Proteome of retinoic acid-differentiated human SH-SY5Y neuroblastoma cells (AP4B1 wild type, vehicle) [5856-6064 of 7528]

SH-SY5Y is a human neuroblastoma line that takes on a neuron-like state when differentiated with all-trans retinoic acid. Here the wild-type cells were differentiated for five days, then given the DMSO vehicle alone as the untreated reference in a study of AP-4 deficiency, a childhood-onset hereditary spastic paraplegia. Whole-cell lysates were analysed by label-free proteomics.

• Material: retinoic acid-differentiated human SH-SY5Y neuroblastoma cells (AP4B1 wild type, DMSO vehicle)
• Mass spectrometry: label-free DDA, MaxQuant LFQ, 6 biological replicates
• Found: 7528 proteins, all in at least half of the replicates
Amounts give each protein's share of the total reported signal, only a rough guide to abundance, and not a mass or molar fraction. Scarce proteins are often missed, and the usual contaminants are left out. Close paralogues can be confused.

SIK2 (Serine/threonine-protein kinase SIK2) [Q9H0K1]: 8.8 ppm; GRN (Progranulin) [P28799]: 8.8 ppm; ABHD17B (Alpha/beta hydrolase domain-containing protein 17B) [Q5VST6]: 8.8 ppm; GGT7 (Glutathione hydrolase 7) [Q9UJ14]: 8.8 ppm; WDR19 (WD repeat-containing protein 19) [Q8NEZ3]: 8.8 ppm; FGF1 (Fibroblast growth factor 1) [P05230]: 8.8 ppm; TAF9 (Transcription initiation factor TFIID subunit 9) [Q16594]: 8.8 ppm; EZH1 (Histone-lysine N-methyltransferase EZH1) [Q92800]: 8.8 ppm; PPP1R3F (Protein phosphatase 1 regulatory subunit 3F) [Q6ZSY5]: 8.8 ppm; SGSM2 (Small G protein signaling modulator 2) [O43147]: 8.8 ppm; YEATS2 (YEATS domain-containing protein 2) [Q9ULM3]: 8.8 ppm; KANSL3 (KAT8 regulatory NSL complex subunit 3) [Q9P2N6]: 8.8 ppm; DENND4C (DENN domain-containing protein 4C) [Q5VZ89]: 8.8 ppm; NDFIP1 (NEDD4 family-interacting protein 1) [Q9BT67]: 8.8 ppm; ABT1 (Activator of basal transcription 1) [Q9ULW3]: 8.8 ppm; PIGX (GPI alpha-1,4-mannosyltransferase I, stabilizing subunit) [Q8TBF5]: 8.8 ppm; ETFDH (Electron transfer flavoprotein-ubiquinone oxidoreductase, mitochondrial) [Q16134]: 8.8 ppm; ZDHHC17 (Palmitoyltransferase ZDHHC17) [Q8IUH5]: 8.7 ppm; TRABD (TraB domain-containing protein) [Q9H4I3]: 8.7 ppm; ERGIC2 (Endoplasmic reticulum-Golgi intermediate compartment protein 2) [Q96RQ1]: 8.7 ppm; RCE1 (CAAX prenyl protease 2) [Q9Y256]: 8.7 ppm; SGSM3 (Small G protein signaling modulator 3) [Q96HU1]: 8.7 ppm; ABHD6 (Monoacylglycerol lipase ABHD6) [Q9BV23]: 8.7 ppm; TAOK3 (Serine/threonine-protein kinase TAO3) [Q9H2K8]: 8.7 ppm; BARGIN (Bargin) [Q6ZT62]: 8.7 ppm; USF1 (Upstream stimulatory factor 1) [P22415]: 8.7 ppm; CNOT8 (CCR4-NOT transcription complex subunit 8) [Q9UFF9]: 8.7 ppm; CBFA2T2 (Protein CBFA2T2) [O43439]: 8.7 ppm; DIAPH2 (Protein diaphanous homolog 2) [O60879]: 8.7 ppm; DNAAF2 (Protein kintoun) [Q9NVR5]: 8.7 ppm.
CMTR2 (Cap-specific mRNA (nucleoside-2'-O-)-methyltransferase 2) [Q8IYT2]: 8.7 ppm; RPP25L (Ribonuclease P protein subunit p25-like protein) [Q8N5L8]: 8.7 ppm; TRUB2 (Pseudouridylate synthase TRUB2, mitochondrial) [O95900]: 8.7 ppm; ZDHHC3 (Palmitoyltransferase ZDHHC3) [Q9NYG2]: 8.7 ppm; CEPT1 (Choline/ethanolaminephosphotransferase 1) [Q9Y6K0]: 8.7 ppm; DUS2 (tRNA-dihydrouridine(20) synthase [NAD(P)+]-like) [Q9NX74]: 8.7 ppm; TRIM21 (E3 ubiquitin-protein ligase TRIM21) [P19474]: 8.7 ppm; FKBP11 (Peptidyl-prolyl cis-trans isomerase FKBP11) [Q9NYL4]: 8.7 ppm; TMEM168 (Transmembrane protein 168) [Q9H0V1]: 8.7 ppm; ARAF (Serine/threonine-protein kinase A-Raf) [P10398]: 8.7 ppm; APBB1 (Amyloid beta precursor protein binding family B member 1) [O00213]: 8.7 ppm; MANBA (Beta-mannosidase) [O00462]: 8.7 ppm; ZNF579 (Zinc finger protein 579) [Q8NAF0]: 8.7 ppm; CHRAC1 (Chromatin accessibility complex protein 1) [Q9NRG0]: 8.7 ppm; TCEAL1 (Transcription elongation factor A protein-like 1) [Q15170]: 8.7 ppm; CCDC82 (Coiled-coil domain-containing protein 82) [Q8N4S0]: 8.7 ppm; NFKB2 (Nuclear factor NF-kappa-B p100 subunit) [Q00653]: 8.6 ppm; ERCC6 (Chimeric ERCC6-PGBD3 protein) [P0DP91]: 8.6 ppm; GXYLT1 (Glucoside xylosyltransferase 1) [Q4G148]: 8.6 ppm; SLC30A1 (Proton-coupled zinc antiporter SLC30A1) [Q9Y6M5]: 8.6 ppm; MTRF1L (Peptide chain release factor 1-like, mitochondrial) [Q9UGC7]: 8.6 ppm; NAA40 (N-alpha-acetyltransferase 40) [Q86UY6]: 8.6 ppm; GPRASP2 (G-protein coupled receptor-associated sorting protein 2) [Q96D09]: 8.6 ppm; UBN1 (Ubinuclein-1) [Q9NPG3]: 8.6 ppm; B4GAT1 (Beta-1,4-glucuronyltransferase 1) [O43505]: 8.6 ppm; FAM76A (Protein FAM76A) [Q8TAV0]: 8.6 ppm; PRR11 (Proline-rich protein 11) [Q96HE9]: 8.6 ppm; UVRAG (UV radiation resistance-associated gene protein) [Q9P2Y5]: 8.6 ppm; MRPL52 (Large ribosomal subunit protein mL52) [Q86TS9]: 8.6 ppm; MARCHF6 (E3 ubiquitin-protein ligase MARCHF6) [O60337]: 8.6 ppm.
ANKRD40 (Ankyrin repeat domain-containing protein 40) [Q6AI12]: 8.6 ppm; ZC3H8 (Zinc finger CCCH domain-containing protein 8) [Q8N5P1]: 8.6 ppm; C1orf52 (UPF0690 protein C1orf52) [Q8N6N3]: 8.6 ppm; TBX2 (T-box transcription factor TBX2) [Q13207]: 8.6 ppm; MPP2 (MAGUK p55 subfamily member 2) [Q14168]: 8.6 ppm; DENND6A (Protein DENND6A) [Q8IWF6]: 8.6 ppm; CEP55 (Centrosomal protein of 55 kDa) [Q53EZ4]: 8.6 ppm; MED28 (Mediator of RNA polymerase II transcription subunit 28) [Q9H204]: 8.6 ppm; TRPT1 (tRNA 2'-phosphotransferase 1) [Q86TN4]: 8.5 ppm; ZNF286A (Zinc finger protein 286A) [Q9HBT8]: 8.5 ppm; ANAPC16 (Anaphase-promoting complex subunit 16) [Q96DE5]: 8.5 ppm; DHRS3 (Short-chain dehydrogenase/reductase 3) [O75911]: 8.5 ppm; FCF1 (rRNA-processing protein FCF1 homolog) [Q9Y324]: 8.5 ppm; PPP2R5A (Serine/threonine-protein phosphatase 2A 56 kDa regulatory subunit alpha isoform) [Q15172]: 8.5 ppm; IFT80 (Intraflagellar transport protein 80 homolog) [Q9P2H3]: 8.5 ppm; EBAG9 (Receptor-binding cancer antigen expressed on SiSo cells) [O00559]: 8.5 ppm; MIA2 (Melanoma inhibitory activity protein 2) [Q96PC5]: 8.5 ppm; TIMM29 (Mitochondrial import inner membrane translocase subunit Tim29) [Q9BSF4]: 8.5 ppm; MICU1 (Calcium uptake protein 1, mitochondrial) [Q9BPX6]: 8.5 ppm; FAM8A1 (Protein FAM8A1) [Q9UBU6]: 8.5 ppm; BRAF (Serine/threonine-protein kinase B-raf) [P15056]: 8.5 ppm; LAMP5 (Lysosome-associated membrane glycoprotein 5) [Q9UJQ1]: 8.5 ppm; AFTPH (Aftiphilin) [Q6ULP2]: 8.5 ppm; ZNF593 (Zinc finger protein 593) [O00488]: 8.5 ppm; VAV3 (Guanine nucleotide exchange factor VAV3) [Q9UKW4]: 8.5 ppm; CACFD1 (Calcium channel flower homolog) [Q9UGQ2]: 8.5 ppm; RCOR2 (REST corepressor 2) [Q8IZ40]: 8.5 ppm; POLI (DNA polymerase iota) [Q9UNA4]: 8.5 ppm; APC2 (Adenomatous polyposis coli protein 2) [O95996]: 8.4 ppm; STARD3 (StAR-related lipid transfer protein 3) [Q14849]: 8.4 ppm.
NEMP1 (Nuclear envelope integral membrane protein 1) [O14524]: 8.4 ppm; DENND2A (DENN domain-containing protein 2A) [Q9ULE3]: 8.4 ppm; CHPF (Chondroitin sulfate synthase 2) [Q8IZ52]: 8.4 ppm; BBS2 (BBSome complex member BBS2) [Q9BXC9]: 8.4 ppm; SYNPO (Synaptopodin) [Q8N3V7]: 8.4 ppm; PTCD1 (Pentatricopeptide repeat-containing protein 1, mitochondrial) [O75127]: 8.4 ppm; MAD2L1BP (MAD2L1-binding protein) [Q15013]: 8.4 ppm; FXN (Frataxin, mitochondrial) [Q16595]: 8.4 ppm; TBC1D16 (TBC1 domain family member 16) [Q8TBP0]: 8.4 ppm; GEN1 (Flap endonuclease GEN homolog 1) [Q17RS7]: 8.4 ppm; TOP3B (DNA topoisomerase 3-beta-1) [O95985]: 8.4 ppm; FUT8 (Alpha-(1,6)-fucosyltransferase) [Q9BYC5]: 8.4 ppm; ARHGEF6 (Rho guanine nucleotide exchange factor 6) [Q15052]: 8.4 ppm; INTS15 (Integrator complex subunit 15) [Q96N11]: 8.4 ppm; HDDC3 (Guanosine-3',5'-bis(diphosphate) 3'-pyrophosphohydrolase MESH1) [Q8N4P3]: 8.4 ppm; ZNF30 (Zinc finger protein 30) [P17039]: 8.4 ppm; MED24 (Mediator of RNA polymerase II transcription subunit 24) [O75448]: 8.4 ppm; CRTC3 (CREB-regulated transcription coactivator 3) [Q6UUV7]: 8.4 ppm; ZNF423 (Zinc finger protein 423) [Q2M1K9]: 8.3 ppm; NDUFAF5 (Arginine-hydroxylase NDUFAF5, mitochondrial) [Q5TEU4]: 8.3 ppm; FAM210A (Protein FAM210A) [Q96ND0]: 8.3 ppm; TSPAN31 (Tetraspanin-31) [Q12999]: 8.3 ppm; METTL15 (12S rRNA N(4)-cytidine methyltransferase METTL15) [A6NJ78]: 8.3 ppm; C15orf40 (UPF0235 protein C15orf40) [Q8WUR7]: 8.3 ppm; RNF170 (E3 ubiquitin-protein ligase RNF170) [Q96K19]: 8.3 ppm; CUL7 (Cullin-7) [Q14999]: 8.3 ppm; TRIM27 (Zinc finger protein RFP) [P14373]: 8.3 ppm; SDHAF4 (Succinate dehydrogenase assembly factor 4, mitochondrial) [Q5VUM1]: 8.3 ppm; SLC27A1 (Long-chain fatty acid transport protein 1) [Q6PCB7]: 8.3 ppm; WDR45 (WD repeat domain phosphoinositide-interacting protein 4) [Q9Y484]: 8.3 ppm.
RGMB (Repulsive guidance molecule B) [Q6NW40]: 8.3 ppm; NMT2 (Glycylpeptide N-tetradecanoyltransferase 2) [O60551]: 8.2 ppm; C6orf47 (Uncharacterized protein C6orf47) [O95873]: 8.2 ppm; NOTCH3 (Neurogenic locus notch homolog protein 3) [Q9UM47]: 8.2 ppm; MEX3B (RNA-binding protein MEX3B) [Q6ZN04]: 8.2 ppm; PTCD2 (Pentatricopeptide repeat-containing protein 2, mitochondrial) [Q8WV60]: 8.2 ppm; PIGQ (Phosphatidylinositol N-acetylglucosaminyltransferase subunit Q) [Q9BRB3]: 8.2 ppm; SZRD1 (SUZ RNA-binding domain-containing) [Q7Z422]: 8.2 ppm; FAM114A1 (Protein NOXP20) [Q8IWE2]: 8.2 ppm; MECR (Enoyl-[acyl-carrier-protein] reductase, mitochondrial) [Q9BV79]: 8.2 ppm; RB1CC1 (RB1-inducible coiled-coil protein 1) [Q8TDY2]: 8.2 ppm; ACYP2 (Acylphosphatase-2) [P14621]: 8.2 ppm; TOP3A (DNA topoisomerase 3-alpha) [Q13472]: 8.2 ppm; PMM1 (Phosphomannomutase 1) [Q92871]: 8.2 ppm; HEATR3 (HEAT repeat-containing protein 3) [Q7Z4Q2]: 8.2 ppm; BICD1 (Protein bicaudal D homolog 1) [Q96G01]: 8.2 ppm; TOX2 (TOX high mobility group box family member 2) [Q96NM4]: 8.2 ppm; GALT (Galactose-1-phosphate uridylyltransferase) [P07902]: 8.2 ppm; MINDY3 (Ubiquitin carboxyl-terminal hydrolase MINDY-3) [Q9H8M7]: 8.2 ppm; DUS3L (tRNA-dihydrouridine(47) synthase [NAD(P)(+)]-like) [Q96G46]: 8.2 ppm; LPIN2 (Phosphatidate phosphatase LPIN2) [Q92539]: 8.2 ppm; NAA20 (N-alpha-acetyltransferase 20) [P61599]: 8.2 ppm; LIMD1 (LIM domain-containing protein 1) [Q9UGP4]: 8.2 ppm; BORCS6 (BLOC-1-related complex subunit 6) [Q96GS4]: 8.2 ppm; FAM219A (Protein FAM219A) [Q8IW50]: 8.2 ppm; KDM2B (Lysine-specific demethylase 2B) [Q8NHM5]: 8.2 ppm; ADAMTS4 (A disintegrin and metalloproteinase with thrombospondin motifs 4) [O75173]: 8.1 ppm; CPPED1 (Serine/threonine-protein phosphatase CPPED1) [Q9BRF8]: 8.1 ppm; LMBRD1 (Lysosomal cobalamin transport escort protein LMBD1) [Q9NUN5]: 8.1 ppm; SEC11C (Signal peptidase complex catalytic subunit SEC11C) [Q9BY50]: 8.1 ppm.
ZMYND11 (Zinc finger MYND domain-containing protein 11) [Q15326]: 8.1 ppm; KCNH2 (Voltage-gated inwardly rectifying potassium channel KCNH2) [Q12809]: 8.1 ppm; GTF2H3 (General transcription factor IIH subunit 3) [Q13889]: 8.1 ppm; OXNAD1 (Oxidoreductase NAD-binding domain-containing protein 1) [Q96HP4]: 8.1 ppm; CHKB (Choline/ethanolamine kinase) [Q9Y259]: 8.1 ppm; MGAT2 (Alpha-1,6-mannosyl-glycoprotein 2-beta-N-acetylglucosaminyltransferase) [Q10469]: 8.1 ppm; UBE2J1 (Ubiquitin-conjugating enzyme E2 J1) [Q9Y385]: 8.1 ppm; MAP9 (Microtubule-associated protein 9) [Q49MG5]: 8.1 ppm; TASOR2 (Protein TASOR 2) [Q5VWN6]: 8.1 ppm; TBC1D1 (TBC1 domain family member 1) [Q86TI0]: 8.1 ppm; MARVELD1 (MARVEL domain-containing protein 1) [Q9BSK0]: 8.1 ppm; FBXO44 (F-box only protein 44) [Q9H4M3]: 8.1 ppm; PHKA2 (Phosphorylase b kinase regulatory subunit alpha, liver isoform) [P46019]: 8.1 ppm; CCNA2 (Cyclin-A2) [P20248]: 8.1 ppm; DGLUCY (D-glutamate cyclase, mitochondrial) [Q7Z3D6]: 8.1 ppm; THAP11 (THAP domain-containing protein 11) [Q96EK4]: 8.1 ppm; CD46 (Membrane cofactor protein) [P15529]: 8.1 ppm; DCAF16 (DDB1- and CUL4-associated factor 16) [Q9NXF7]: 8.1 ppm; GMIP (GEM-interacting protein) [Q9P107]: 8.1 ppm; ATAD3B (ATPase family AAA domain-containing protein 3B) [Q5T9A4]: 8.1 ppm; NEURL4 (Neuralized-like protein 4) [Q96JN8]: 8.1 ppm; SLC30A5 (Proton-coupled zinc antiporter SLC30A5) [Q8TAD4]: 8.1 ppm; CEP120 (Centrosomal protein of 120 kDa) [Q8N960]: 8.1 ppm; TMEFF1 (Tomoregulin-1) [Q8IYR6]: 8 ppm; PLEKHO2 (Pleckstrin homology domain-containing family O member 2) [Q8TD55]: 8 ppm; DHRS7B (Dehydrogenase/reductase SDR family member 7B) [Q6IAN0]: 8 ppm; ATRN (Attractin) [O75882]: 8 ppm; RNASEH1 (Ribonuclease H1) [O60930]: 8 ppm; ERMP1 (Endoplasmic reticulum metallopeptidase 1) [Q7Z2K6]: 8 ppm; MEX3C (RNA-binding E3 ubiquitin-protein ligase MEX3C) [Q5U5Q3]: 8 ppm.
TRAF5 (TNF receptor-associated factor 5) [O00463]: 8 ppm; SMPD1 (Sphingomyelin phosphodiesterase) [P17405]: 8 ppm; VASH1 (Tubulinyl-Tyr carboxypeptidase 1) [Q7L8A9]: 8 ppm; LIMK1 (LIM domain kinase 1) [P53667]: 8 ppm; CENPP (Centromere protein P) [Q6IPU0]: 8 ppm; COX19 (Cytochrome c oxidase assembly protein COX19) [Q49B96]: 7.9 ppm; LRRC14 (Leucine-rich repeat-containing protein 14) [Q15048]: 7.9 ppm; PPM1L (Protein phosphatase 1L) [Q5SGD2]: 7.9 ppm; NFIX (Nuclear factor 1 X-type) [Q14938]: 7.9 ppm; ERCC5 (DNA excision repair protein ERCC-5) [P28715]: 7.9 ppm; DNLZ (DNL-type zinc finger protein) [Q5SXM8]: 7.9 ppm; TNIK (TRAF2 and NCK-interacting protein kinase) [Q9UKE5]: 7.9 ppm; SCAMP5 (Secretory carrier-associated membrane protein 5) [Q8TAC9]: 7.9 ppm; POP4 (Ribonuclease P protein subunit p29) [O95707]: 7.9 ppm; ERG28 (Ergosterol biosynthetic protein 28 homolog) [Q9UKR5]: 7.9 ppm; SOX4 (Transcription factor SOX-4) [Q06945]: 7.9 ppm; GARRE1 (Granule associated Rac and RHOG effector protein 1) [O15063]: 7.9 ppm; MCUB (Calcium uniporter regulatory subunit MCUb, mitochondrial) [Q9NWR8]: 7.9 ppm; FUT11 (GDP-fucose protein O-fucosyltransferase 4) [Q495W5]: 7.9 ppm; CNNM2 (Metal transporter CNNM2) [Q9H8M5]: 7.9 ppm; DPH3 (Diphthamide biosynthesis protein 3) [Q96FX2]: 7.9 ppm; ANAPC15 (Anaphase-promoting complex subunit 15) [P60006]: 7.9 ppm; NDRG4 (Protein NDRG4) [Q9ULP0]: 7.9 ppm; NECTIN1 (Nectin-1) [Q15223]: 7.9 ppm; KCTD10 (BTB/POZ domain-containing adapter for CUL3-mediated RhoA degradation protein 3) [Q9H3F6]: 7.9 ppm; ZNHIT2 (Zinc finger HIT domain-containing protein 2) [Q9UHR6]: 7.9 ppm; VGLL4 (Transcription cofactor vestigial-like protein 4) [Q14135]: 7.9 ppm; SAT2 (Thialysine N-epsilon-acetyltransferase) [Q96F10]: 7.9 ppm; MTF2 (Metal-response element-binding transcription factor 2) [Q9Y483]: 7.9 ppm.